== Trpc5 Short transient receptor potential channel 5 in Mus musculus [Q9QX29] ==

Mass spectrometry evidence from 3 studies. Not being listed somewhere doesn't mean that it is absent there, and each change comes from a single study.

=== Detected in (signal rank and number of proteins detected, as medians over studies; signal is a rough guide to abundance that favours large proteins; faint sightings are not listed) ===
  cortical GFP-negative cells	no. 1400 of 4700 (1 study)
  embryonic stem cells	no. 4200 of 6400 (1 study)
  NIH-3T3 cells	no. 4500 of 6800 (1 study)

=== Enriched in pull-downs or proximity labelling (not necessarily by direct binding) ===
  biotinylated proteins captured from hippocampal CA1 pyramidal neurons of mice; PSD95 intrabody-TurboID vs control TurboID, AppNL-G-F mice, 1 month: 2.5x (n=4)
  biotinylated proteins captured from hippocampal CA1 of mice; PSD95-TurboID in stratum radiatum vs control TurboID: 3.3x (n=4)